Protein content of extracellular vesicles released by cultured human vascular smooth muscle cells (rows 1–482 of 3861)

Extracellular vesicles were collected from cultured human vascular smooth muscle cells grown under control or calcifying conditions, with or without Apilimod. Apilimod is a small-molecule inhibitor of PIKfyve, a lipid kinase that converts PI3P to PI(3,5)P2 during endolysosomal maturation. Calcifying smooth muscle cells release vesicles that can nucleate mineral and drive vascular calcification. This page pools all four conditions to describe what the vesicles contain overall.

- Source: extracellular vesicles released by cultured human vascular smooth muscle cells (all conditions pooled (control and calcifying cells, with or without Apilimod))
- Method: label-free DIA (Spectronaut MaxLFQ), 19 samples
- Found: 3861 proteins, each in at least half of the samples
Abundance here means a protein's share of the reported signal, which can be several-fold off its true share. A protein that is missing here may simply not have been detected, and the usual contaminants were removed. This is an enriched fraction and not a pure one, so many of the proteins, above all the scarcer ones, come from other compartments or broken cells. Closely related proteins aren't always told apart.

| Gene | Amount (ppm) | Annotated in |
| --- | --- | --- |
| ACTB | 56000 | cytoplasm and cytoskeleton |
| ANXA2 | 33000 | secreted and extracellular space |
| RPS27A | 15000 | cytoplasm and nucleus |
| EEF1A1 | 12000 | cytoplasm and nucleus |
| P62803 | 12000 | nucleus and chromosome |
| H2BC12/H2BC12L/H2BC5/… | 12000 | nucleus and chromosome |
| ANXA5 | 12000 |  |
| GAPDH | 11000 | cytoplasm and cytosol |
| TUBA1D | 10000 | cytoplasm and cytoskeleton |
| HSPA1A/HSPA1B | 8300 | cytoplasm and nucleus |
| CD63 | 7600 | cell membrane and lysosome |
| LDHA | 7300 | cytoplasm |
| HSP90AB1 | 7100 | cytoplasm and melanosome |
| H3C1 | 6800 | nucleus and chromosome |
| MFGE8 | 6400 | membrane and secreted |
| LAMP1 | 6300 | lysosome and endosome membrane |
| S100A6 | 6300 | nucleus and cytoplasm |
| ENO1 | 6200 | cytoplasm and cell membrane |
| ANXA1 | 6200 | nucleus and cytoplasm |
| ANXA6 | 5900 | cytoplasm and melanosome |
| GNB1 | 5900 |  |
| PTGFRN | 5900 | endoplasmic reticulum and Golgi |
| ATP1A1 | 5800 | cell membrane and basolateral cell membrane |
| HLA-A | 5400 | cell membrane and endoplasmic reticulum |
| TUBB | 4800 | cytoplasm and cytoskeleton |
| PGK1 | 4800 | cytoplasm and cytosol |
| COL6A3 | 4800 | secreted and extracellular space |
| TPI1 | 4700 | cytoplasm |
| STOM | 4700 | cell membrane and cytoplasm |
| IFITM3 | 4600 | cell membrane and late endosome membrane |
| LGALS3BP | 4500 | secreted and extracellular space |
| EDIL3 | 4400 | secreted |
| ITGA3 | 4400 | cell membrane and cell projection |
| CD44 | 4200 | cell membrane and cell projection |
| HSPA8 | 4200 | cytoplasm and melanosome |
| FN1 | 4200 | secreted and extracellular space |
| MYL6 | 4200 |  |
| PKM | 3800 | cytoplasm and nucleus |
| TUBB4B | 3700 | cytoplasm and cytoskeleton |
| ITGB1 | 3700 | cell membrane and cell projection |
| MYH9 | 3600 | cytoplasm and cytoskeleton |
| CD82 | 3500 | cell membrane and cytoplasmic vesicle |
| CFL1 | 3500 | nucleus and cytoplasm |
| CD59 | 3400 | cell membrane and secreted |
| CALM1/CALM2/CALM3 | 3300 | cytoplasm and cytoskeleton |
| BSG | 3200 | melanosome and cell membrane |
| RAB1B | 3200 | cytoplasm and membrane |
| PDIA3 | 3200 | endoplasmic reticulum and melanosome |
| GNG12 | 3100 | cell membrane |
| H2AC4 | 3000 | nucleus and chromosome |
| MSN | 2900 | cell membrane and cytoplasm |
| RAB7A | 2800 | cytoplasmic vesicle and phagosome membrane |
| S100A11 | 2800 | cytoplasm and nucleus |
| COL6A2 | 2700 | secreted and extracellular space |
| NT5E | 2700 | cell membrane |
| CLTC | 2600 | cytoplasmic vesicle membrane and membrane |
| PFN1 | 2600 | cytoplasm and cytoskeleton |
| HSP90AA1 | 2600 | nucleus and cytoplasm |
| LAMP2 | 2600 | lysosome and endosome membrane |
| ALDOA | 2600 | cytoplasm and myofibril |
| RAN | 2500 | nucleus and cytoplasm |
| PTX3 | 2500 | secreted |
| RPS9 | 2500 | cytoplasm and nucleus |
| PRDX1 | 2500 | cytoplasm and melanosome |
| SDCBP | 2400 | cell junction and focal adhesion |
| EIF4A2 | 2400 |  |
| RPS3 | 2400 | cytoplasm and nucleus |
| YWHAZ | 2400 | cytoplasm and melanosome |
| H1-4 | 2400 | nucleus and chromosome |
| RPL7 | 2400 | cytoplasm |
| RPL18 | 2400 | cytoplasm and cytosol |
| HSPA5 | 2400 | endoplasmic reticulum and melanosome |
| PPIA | 2300 | cytoplasm and secreted |
| CD151 | 2300 | cell membrane |
| RTN4 | 2300 | endoplasmic reticulum and cell membrane |
| CD9 | 2300 | cell membrane and membrane |
| RPS18 | 2300 | cytoplasm |
| AKR1B1 | 2200 | cytoplasm |
| BASP1 | 2200 | cell membrane and cell projection |
| LGALS1 | 2200 | secreted and extracellular space |
| RPL6 | 2200 | cytoplasm and cytosol |
| HLA-B | 2100 | cell membrane and endoplasmic reticulum |
| RAC1 | 2100 | cell membrane and melanosome |
| VCP | 2000 | cytoplasm and cytosol |
| HSP90B1 | 2000 | endoplasmic reticulum and sarcoplasmic reticulum lumen |
| FASN | 2000 | cytoplasm and melanosome |
| RPS14 | 2000 | cytoplasm and nucleus |
| SLC16A3 | 2000 | cell membrane and basolateral cell membrane |
| VIM | 2000 | cytoplasm and cytoskeleton |
| MVP | 1900 | cytoplasm and nucleus |
| RPL27A | 1800 | cytoplasm |
| SLC1A5 | 1800 | cell membrane and melanosome |
| CD47 | 1800 | cell membrane |
| CLIC1 | 1800 | nucleus and cytoplasm |
| PHGDH | 1800 |  |
| MYL12B/MYL9 | 1800 |  |
| GNB2 | 1800 | cytoplasm and perinuclear region |
| DPYSL2 | 1800 | cytoplasm and cytosol |
| RPL15 | 1800 | cytoplasm |
| ENG | 1700 | cell membrane |
| RPS11 | 1700 | cytoplasm and nucleus |
| RPL8 | 1700 | cytoplasm |
| RPS8 | 1700 | cytoplasm and membrane |
| RPS16 | 1700 | cytoplasm and nucleus |
| GNAI2 | 1700 | cytoplasm and cytoskeleton |
| ITM2B | 1700 | Golgi and cell membrane |
| TXN | 1700 | nucleus and cytoplasm |
| RPL14 | 1700 | cytoplasm |
| RPS26 | 1600 | cytoplasm and cytosol |
| S100A10 | 1600 |  |
| HSPB1 | 1600 | cytoplasm and nucleus |
| CYB5R3 | 1600 | endoplasmic reticulum and mitochondrion |
| RPS6 | 1600 | cytoplasm and nucleus |
| ITGA5 | 1600 | cell membrane and cell junction |
| RPL28 | 1600 | cytoplasm |
| YWHAE | 1500 | nucleus and cytoplasm |
| APOE | 1500 | secreted and extracellular space |
| RHOC | 1500 | cell membrane and cleavage furrow |
| CLIC4 | 1500 | cytoplasm and cytoskeleton |
| B2M | 1500 | secreted and cell surface |
| CAV1 | 1500 | Golgi and cell membrane |
| TRAP1 | 1500 | mitochondrion |
| SCARB2 | 1400 | lysosome |
| MYOF | 1400 | cell membrane and nucleus |
| ATP1B3 | 1400 | apical cell membrane and basolateral cell membrane |
| RAB11A | 1400 | cell membrane and endosome membrane |
| RPL19 | 1400 | cytoplasm |
| VCL | 1400 | cell membrane and cell junction |
| SOD2 | 1300 | mitochondrion |
| H1-5 | 1300 | nucleus and chromosome |
| A1BG | 1300 | secreted |
| FLNA | 1300 | cytoplasm and cell cortex |
| TUBB2B | 1300 | cytoplasm and cytoskeleton |
| RPSA | 1300 | cell membrane and cytoplasm |
| PFKP | 1300 | cytoplasm |
| EHD2 | 1300 | cell membrane and membrane |
| NPM1 | 1300 | nucleus and nucleolus |
| CCT8 | 1300 | cytoplasm and cytoskeleton |
| CCT4 | 1300 | cytoplasm and melanosome |
| LDHB | 1300 | cytoplasm and mitochondrion |
| RAP1B | 1300 | cell membrane and cytoplasm |
| YWHAB | 1300 | cytoplasm and melanosome |
| PDCD6IP | 1300 | cytoplasm and cytosol |
| PLPP3 | 1200 | cell membrane and basolateral cell membrane |
| DPP4 | 1200 | secreted and cell membrane |
| RPS3A | 1200 | cytoplasm and nucleus |
| VDAC1 | 1200 | mitochondrion and cell membrane |
| CAP1 | 1200 | cell membrane |
| GNA11 | 1200 | cell membrane and cytoplasm |
| MYH10 | 1200 | cell projection and lamellipodium |
| ITGAV | 1200 | cell membrane and cell junction |
| MARCKS | 1200 | cell membrane and cytoplasm |
| RPS13 | 1200 | cytoplasm and nucleus |
| GANAB | 1200 | endoplasmic reticulum and Golgi |
| RPL4 | 1200 | cytoplasm |
| THY1 | 1200 | cell membrane |
| GDI2 | 1200 | cytoplasm and membrane |
| RPS5 | 1200 | cytoplasm and nucleus |
| P4HB | 1200 | endoplasmic reticulum and melanosome |
| FKBP1A | 1200 | cytoplasm and cytosol |
| RPS2 | 1200 | cytoplasm and nucleus |
| RPL29 | 1100 | cytoplasm |
| UBA1 | 1100 | cytoplasm and mitochondrion |
| CD99 | 1100 | membrane |
| PCBP2 | 1100 | nucleus and cytoplasm |
| RPS4X | 1100 | cytoplasm and nucleus |
| MYO1C | 1100 | cytoplasm and nucleus |
| RRAS | 1100 | cell membrane |
| SQSTM1 | 1100 | cytoplasmic vesicle and autophagosome |
| RPS15A | 1100 | cytoplasm and nucleus |
| TFRC | 1100 | cell membrane and melanosome |
| RPS25 | 1100 | cytoplasm |
| RNH1 | 1100 | cytoplasm and nucleus |
| RPL13 | 1100 | cytoplasm |
| RPL22 | 1100 | cytoplasm |
| RPL3 | 1100 | nucleus and nucleolus |
| SLC3A2 | 1100 | apical cell membrane and cell membrane |
| DSTN | 1100 |  |
| EEF1G | 1000 |  |
| CCT5 | 1000 | cytoplasm and cytoskeleton |
| RAB5C | 1000 | cell membrane and early endosome membrane |
| VDAC2 | 1000 | mitochondrion and membrane |
| MX1 | 1000 | cytoplasm and endoplasmic reticulum |
| YWHAG | 1000 | cytoplasm and cytosol |
| CDC42 | 1000 | cell membrane and cytoplasm |
| CD81 | 1000 | cell membrane and basolateral cell membrane |
| CTSD | 1000 | lysosome and melanosome |
| GNAI3 | 1000 | cytoplasm and cell membrane |
| RPL7A | 1000 | cytoplasm |
| CNP | 1000 | membrane and melanosome |
| HTRA1 | 990 | cell membrane and secreted |
| BST2 | 990 | Golgi and cell membrane |
| ACTN1 | 990 | cytoplasm and cytoskeleton |
| HSPA9 | 980 | mitochondrion and nucleus |
| RPL27 | 950 | cytoplasm and cytosol |
| MTHFD1 | 950 | cytoplasm |
| RAB5A | 940 | cell membrane and early endosome membrane |
| G6PD | 930 | cytoplasm and cytosol |
| GARS1 | 930 | cytoplasm and cell projection |
| ADAM10 | 920 | cell membrane and Golgi |
| PSMA1 | 920 | cytoplasm and nucleus |
| GPNMB | 920 | cell membrane and melanosome membrane |
| NPTN | 920 | cell membrane and postsynaptic density |
| MDH1 | 920 | cytoplasm and cytosol |
| CCT3 | 920 | cytoplasm |
| RPS20 | 910 | cytoplasm |
| PGAM1 | 910 |  |
| ARF3/ARF1 | 910 | Golgi and cytoplasm |
| GPI | 900 | cytoplasm and secreted |
| KPNB1 | 890 | cytoplasm and nucleus |
| SLC44A2 | 880 | cell membrane and mitochondrion |
| IQGAP1 | 880 | cell membrane and nucleus |
| CCT2 | 880 | cytoplasm |
| ANXA4 | 870 | zymogen granule membrane |
| RPS23 | 870 | cytoplasm and cytosol |
| NME2 | 870 | cytoplasm and cell projection |
| CCT6A | 860 | cytoplasm |
| PPIB | 860 | virion and endoplasmic reticulum |
| NNMT | 850 | cytoplasm |
| WDR1 | 850 | cytoplasm and cytoskeleton |
| NCL | 850 | nucleus and nucleolus |
| GNAS | 850 | cell membrane |
| ANPEP | 840 | cell membrane |
| TPM4 | 840 | cytoplasm and cytoskeleton |
| UGDH | 830 |  |
| RPL36A | 810 | cytoplasm |
| PCNA | 810 | nucleus |
| CALU | 810 | endoplasmic reticulum and Golgi |
| LMNA | 800 | nucleus and nucleoplasm |
| DYNC1H1 | 800 | cytoplasm and cytoskeleton |
| CDH13 | 800 | cell membrane and cytoplasm |
| RPL26 | 800 | cytoplasm |
| ATP2B1 | 790 | cell membrane and basolateral cell membrane |
| RPL18A | 790 | cytoplasm |
| RPL17 | 780 | cytoplasm |
| RACK1 | 780 | cell membrane and cytoplasm |
| PSMA3 | 780 | cytoplasm and nucleus |
| ACLY | 780 | cytoplasm and cytosol |
| ACTR3 | 780 | cytoplasm and cytoskeleton |
| EEF1D | 770 | nucleus |
| SERINC1 | 770 | endoplasmic reticulum |
| RPN1 | 770 | endoplasmic reticulum and melanosome |
| PSMA4 | 760 | cytoplasm and nucleus |
| PRDX6 | 760 | cytoplasm and lysosome |
| RPL35A | 760 | cytoplasm |
| RPL12 | 760 | cytoplasm |
| RPL35 | 760 | cytoplasm |
| RPL11 | 750 | nucleus and nucleolus |
| RPL13A | 750 | cytoplasm |
| RAB35 | 750 | cell membrane and membrane |
| PLEC | 750 | cytoplasm and cytoskeleton |
| PRDX5 | 740 | mitochondrion and cytoplasm |
| RPL24 | 740 | cytoplasm |
| RPL30 | 740 | cytoplasm |
| EIF4A1 | 740 | cytoplasm and perinuclear region |
| ANXA7 | 740 |  |
| MGST1 | 730 | endoplasmic reticulum and mitochondrion |
| RPLP0 | 720 | nucleus and cytoplasm |
| PRDX2 | 720 | cytoplasm |
| TAGLN2 | 720 |  |
| RPS27L | 710 |  |
| SEC22B | 700 | endoplasmic reticulum and Golgi |
| CYBRD1 | 700 | cell membrane and apical cell membrane |
| PRDX4 | 690 | cytoplasm and endoplasmic reticulum |
| HNRNPC | 680 | nucleus |
| SRSF1 | 680 | cytoplasm and nucleus |
| RALB | 680 | cell membrane and midbody |
| HLA-C | 670 | cell membrane and endoplasmic reticulum |
| PSMA6 | 670 | cytoplasm and nucleus |
| SAR1B | 670 | endoplasmic reticulum and Golgi |
| ATP5F1B | 670 | mitochondrion |
| VAT1 | 670 | cytoplasm and mitochondrion |
| NRP1 | 670 | secreted and mitochondrion |
| CSPG4 | 660 | cell membrane and apical cell membrane |
| RPL34 | 660 | cytoplasm and cytosol |
| CAVIN1 | 660 | membrane and caveola |
| CAPZA1 | 650 | cytoplasm and cytoskeleton |
| CSTB | 650 | cytoplasm and nucleus |
| MIF | 650 | secreted and cytoplasm |
| TUBB6 | 650 | cytoplasm and cytoskeleton |
| SND1 | 640 | cytoplasm and nucleus |
| ARF4 | 640 | Golgi and membrane |
| PSMB1 | 640 | cytoplasm and nucleus |
| COPA | 640 | cytoplasm and Golgi |
| ACSL4 | 640 | mitochondrion and peroxisome |
| AP2M1 | 640 | cell membrane and membrane |
| SLC25A3 | 640 | mitochondrion |
| TNC | 630 | secreted and extracellular space |
| MARCKSL1 | 630 | cytoplasm and cytoskeleton |
| ITGA2 | 620 | membrane |
| ATP5F1A | 620 | mitochondrion and cell membrane |
| ACTR1A | 620 | cytoplasm and cytoskeleton |
| TSPAN14 | 620 | cell membrane |
| AHNAK | 620 | nucleus |
| RDX | 620 | cell membrane and cytoplasm |
| SEPTIN7 | 620 | cytoplasm and chromosome |
| HNRNPU | 620 | nucleus and chromosome |
| PSMD2 | 610 |  |
| ACTN4 | 610 | nucleus and cytoplasm |
| PCBP1 | 610 | nucleus and cytoplasm |
| TSPAN3 | 610 | membrane |
| HSPD1 | 600 | mitochondrion |
| ARPC4 | 600 | cytoplasm and cytoskeleton |
| RTN3 | 600 | endoplasmic reticulum and Golgi |
| COPB2 | 600 | cytoplasm and cytosol |
| PDIA6 | 590 | endoplasmic reticulum and cell membrane |
| SRSF2 | 590 | nucleus and nucleoplasm |
| RAB2A | 590 | endoplasmic reticulum and melanosome |
| CLTA | 580 | cytoplasmic vesicle membrane and membrane |
| RPS7 | 580 | cytoplasm and cytoskeleton |
| COL6A1 | 570 | secreted and extracellular space |
| CYSTM1 | 570 | membrane |
| BANF1 | 570 | nucleus and chromosome |
| MMP14 | 570 | cell membrane and melanosome |
| RPLP2 | 560 |  |
| RAB14 | 560 | recycling endosome and early endosome membrane |
| RPL31 | 560 | cytoplasm |
| RPL10 | 550 | cytoplasm |
| MAP1LC3B2/MAP1LC3B | 550 | cytoplasmic vesicle and autophagosome membrane |
| CAPNS1 | 550 | cytoplasm and cell membrane |
| TCP1 | 550 | cytoplasm and cytosol |
| SRI | 540 | cytoplasm and sarcoplasmic reticulum membrane |
| CYB5B | 540 | mitochondrion |
| GSTP1 | 540 | cytoplasm and mitochondrion |
| TALDO1 | 540 | nucleus and cytoplasm |
| CCT7 | 540 | cytoplasm |
| RCN1 | 540 | endoplasmic reticulum |
| GSTO1 | 540 | cytoplasm and cytosol |
| H3-7 | 530 | nucleus and chromosome |
| GSN | 530 | cytoplasm and cytoskeleton |
| EEF2 | 530 | cytoplasm and nucleus |
| ANXA11 | 520 | cytoplasm and melanosome |
| ITGA1 | 520 | membrane |
| FSCN1 | 520 | cytoplasm and cytosol |
| PLOD2 | 520 | rough endoplasmic reticulum membrane |
| RRAS2 | 520 | cell membrane and Golgi |
| STAT1 | 520 | cytoplasm and nucleus |
| PYGB | 520 |  |
| PPP2R1A | 520 | cytoplasm and nucleus |
| HNRNPA2B1 | 510 | nucleus and nucleoplasm |
| TAGLN | 510 | cytoplasm |
| AP1B1 | 510 | Golgi and cytoplasmic vesicle |
| PLD3 | 510 | endoplasmic reticulum and lysosome |
| GBE1 | 510 |  |
| PSMA7 | 500 | cytoplasm and nucleus |
| RPS12 | 500 | cytoplasm and nucleus |
| APOL2 | 500 | cytoplasm |
| RPL36 | 500 | cytoplasm and cytosol |
| COPG1 | 500 | cytoplasm and Golgi |
| TGFBI | 500 | secreted and extracellular space |
| SLC25A6 | 490 | mitochondrion and membrane |
| PSMD13 | 490 |  |
| HINT1 | 490 | cytoplasm and nucleus |
| ITGA11 | 490 | membrane |
| PLSCR1 | 490 | cell membrane and nucleus |
| RAB10 | 490 | cytoplasmic vesicle membrane and Golgi |
| CALR | 490 | endoplasmic reticulum and cytoplasm |
| GNB4 | 490 |  |
| STIP1 | 480 | cytoplasm and nucleus |
| TMEM109 | 480 | nucleus and endoplasmic reticulum |
| VPS35 | 480 | cytoplasm and membrane |
| FLOT1 | 480 | cell membrane and endosome |
| PA2G4 | 480 | cytoplasm and nucleus |
| ST13 | 480 | cytoplasm |
| RPS24 | 480 | cytoplasm and nucleus |
| CORO1C | 480 | cell membrane and cell projection |
| PDGFRB | 480 | cell membrane and cytoplasmic vesicle |
| EIF3D | 470 | cytoplasm |
| RHOG | 470 | cell membrane |
| KIF5B | 470 | cytoplasm and cytoskeleton |
| ESYT1 | 470 | endoplasmic reticulum and cell membrane |
| RUVBL2 | 460 | nucleus and nucleoplasm |
| PSMA5 | 460 | cytoplasm and nucleus |
| TKT | 460 |  |
| APMAP | 460 | membrane |
| EPRS1 | 460 | cytoplasm and cytosol |
| YWHAQ | 460 | cytoplasm |
| RPS19 | 460 | cytoplasm and nucleus |
| ACAT2 | 460 | cytoplasm and cytosol |
| PCYOX1 | 450 | lysosome |
| DDX17 | 450 | nucleus and nucleolus |
| HK1 | 450 | mitochondrion and cytoplasm |
| CKAP4 | 450 | endoplasmic reticulum and cell membrane |
| NID2 | 450 | secreted and extracellular space |
| DDOST | 450 | endoplasmic reticulum |
| CSE1L | 450 | cytoplasm and nucleus |
| SOD1 | 450 | cytoplasm and nucleus |
| TFG | 450 | endoplasmic reticulum |
| AARS1 | 450 | cytoplasm and nucleus |
| CAND1 | 440 | cytoplasm and nucleus |
| PABPC1 | 440 | cytoplasm and stress granule |
| LRRC59 | 440 | microsome membrane and endoplasmic reticulum |
| COPB1 | 440 | cytoplasm and Golgi |
| PSMB4 | 440 | cytoplasm and nucleus |
| NAMPT | 440 | nucleus and cytoplasm |
| PSMC2 | 430 | cytoplasm |
| ALCAM | 430 | cell membrane and cell projection |
| LGALS3 | 430 | cytoplasm and nucleus |
| PSMA2 | 430 | cytoplasm and nucleus |
| SUMO2 | 430 | nucleus and pml body |
| ARPC3 | 430 | cytoplasm and cytoskeleton |
| PAICS | 430 |  |
| HSD17B12 | 430 | endoplasmic reticulum |
| PSME1 | 430 |  |
| EIF3CL/EIF3C | 430 | cytoplasm |
| RANBP1 | 430 |  |
| ENO2 | 430 | cytoplasm and cell membrane |
| LRP1 | 430 | cell membrane and membrane |
| SH3BGRL3 | 430 | cytoplasm and cytosol |
| NIBAN2 | 430 | cytoplasm and cytosol |
| PLXNB2 | 430 | cell membrane |
| YARS1 | 430 | cytoplasm and nucleus |
| RPS28 | 420 | cytoplasm and cytosol |
| LAP3 | 420 | cytoplasm |
| LMAN2 | 420 | endoplasmic reticulum and Golgi |
| AP2A1 | 420 | cell membrane and membrane |
| FERMT2 | 420 | cytoplasm and cell cortex |
| VAMP3 | 420 | early endosome membrane and recycling endosome membrane |
| HSPG2 | 420 | secreted and extracellular space |
| NCSTN | 420 | membrane and cytoplasmic vesicle membrane |
| YBX1 | 420 | cytoplasm and nucleus |
| UCHL1 | 420 | cytoplasm and endoplasmic reticulum |
| CAPZB | 410 | cytoplasm and cytoskeleton |
| ALPL | 410 | cell membrane and extracellular vesicle membrane |
| ACTA2 | 410 | cytoplasm and cytoskeleton |
| SEC61A1 | 410 | endoplasmic reticulum |
| PTK7 | 410 | membrane and cell junction |
| SPTBN1 | 410 | cytoplasm and cytoskeleton |
| EIF3F | 410 | cytoplasm |
| MDH2 | 410 | mitochondrion |
| RPL10A | 410 | cytoplasm |
| YBX3 | 410 | cytoplasm and nucleus |
| SLC38A2 | 410 | cell membrane |
| EIF3E | 410 | cytoplasm and nucleus |
| TRPV2 | 410 | cell membrane and cytoplasm |
| LAMC1 | 410 | secreted and extracellular space |
| IDH2 | 410 | mitochondrion |
| PSMD14 | 410 |  |
| SERPINE1 | 400 | secreted |
| ACTR2 | 400 | cytoplasm and cytoskeleton |
| RARS1 | 400 | cytoplasm and cytosol |
| SARS1 | 400 | cytoplasm and nucleus |
| AKR1C3 | 400 | cytoplasm |
| PSAP | 400 | lysosome and secreted |
| TXNDC5 | 400 | endoplasmic reticulum |
| ATP6V1A | 400 | cytoplasm and cytosol |
| EHD1 | 400 | recycling endosome membrane and early endosome membrane |
| PGD | 400 | cytoplasm |
| SEPTIN9 | 400 | cytoplasm and cytoskeleton |
| NAPA | 400 | cell membrane |
| DARS1 | 400 | cytoplasm and cytosol |
| BCAP31 | 400 | endoplasmic reticulum |
| EIF3L | 400 | cytoplasm |
| PHB1 | 390 | mitochondrion and nucleus |
| HNRNPD | 390 | nucleus and cytoplasm |
| RAP2B | 390 | recycling endosome membrane |
| SHMT2 | 390 | mitochondrion and cytoplasm |
| PRPS1 | 390 |  |
| HEBP1 | 390 | cytoplasm |
| TSPAN6 | 390 | membrane |
| PDIA4 | 390 | endoplasmic reticulum and melanosome |
| EIF3B | 390 | cytoplasm and stress granule |
| PRDX3 | 390 | mitochondrion and cytoplasm |
| NARS1 | 390 | cytoplasm |
| SUSD2 | 390 | cell membrane |
| RUVBL1 | 380 | nucleus and nucleoplasm |
| RPN2 | 380 | endoplasmic reticulum |
| RPL32 | 380 | cytoplasm |
| VPS26A | 380 | cytoplasm and endosome membrane |
| PLS3 | 380 | cytoplasm |
| CPNE1 | 380 | nucleus and cytoplasm |
| DHX9 | 380 | nucleus and nucleoplasm |
| PI4K2A | 370 | Golgi and membrane raft |
| PFKL | 370 | cytoplasm |
| RPL21 | 370 | cytoplasm and cytosol |
| IFIT1 | 370 | cytoplasm |
| PSMC5 | 370 | cytoplasm and nucleus |
| IMPDH2 | 370 | cytoplasm and nucleus |
| EIF2S2 | 370 | cytoplasm and cytosol |
| FLNC | 370 | cytoplasm and membrane |
| PSMB6 | 370 | cytoplasm and nucleus |
| EIF2S3 | 370 | cytoplasm and cytosol |

The most abundant proteins include classic small-vesicle markers, such as the tetraspanins CD63 and CD82, PTGFRN, CD59, lactadherin (MFGE8) and basigin, together with annexins A1, A2, A5 and A6, which bind phospholipids in a calcium-dependent way and are linked to vesicle-mediated mineralization. Actin, tubulins, glycolytic enzymes and histones are also prominent, as is common in vesicle preparations from cultured cells. Proteins assigned to bovine sequences, which could come from serum in the culture medium, were removed during analysis, but serum proteins that share peptides with their human counterparts may still contribute.